**livF-II – High-affinity branched-chain amino acid transport ATP-binding protein in Pseudomonas putida**

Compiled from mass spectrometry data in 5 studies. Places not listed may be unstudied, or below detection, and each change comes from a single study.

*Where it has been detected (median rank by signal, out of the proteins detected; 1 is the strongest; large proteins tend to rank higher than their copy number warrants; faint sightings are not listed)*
  cultured cells	rank 970 of 2100 (4 studies, 400 to 1300)

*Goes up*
  p-coumarate added to D-alanine and L-malate vs D-alanine and L-malate alone, in engineered Pseudomonas putida KT2440 strain grown in M9 minimal medium: 1.6× (n=3)
  CRISPRi PP_0751+PP_0814+PP_4189 vs control strain, in Pseudomonas putida KT2440 CRISPRi strains engineered for isoprenol production: 4.2× (n=3)
  CRISPRi PP_0751+PP_0815+PP_4189 vs control strain, in Pseudomonas putida KT2440 CRISPRi strains engineered for isoprenol production: 4.4× (n=3)
  CRISPRi PP_0751+PP_4191 vs control strain, in Pseudomonas putida KT2440 CRISPRi strains engineered for isoprenol production: 2.7× (n=3)
  CRISPRi PP_0751+PP_4192 vs control strain, in Pseudomonas putida KT2440 CRISPRi strains engineered for isoprenol production: 2.6× (n=3); this study has 8 more such comparisons

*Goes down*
  L-malate added to D-alanine vs D-alanine alone, in engineered Pseudomonas putida KT2440 strain grown in M9 minimal medium: 8.6× (n=3)
  isoprenol vs no isoprenol, in Pseudomonas putida KT2440 strain HGL0496 cultured in M9 glucose medium: 1.7× (n=3)
  isoprenol vs no isoprenol, in Pseudomonas putida KT2440 strain HGL0500 cultured in M9 glucose medium: 2.5× (n=3)
  isoprenol vs no isoprenol, in Pseudomonas putida KT2440 strain HGL0638 cultured in M9 glucose medium: 7.2× (n=3)
  isoprenol vs no isoprenol, in Pseudomonas putida KT2440 strain HGL0640 cultured in M9 glucose medium: 7.8× (n=3)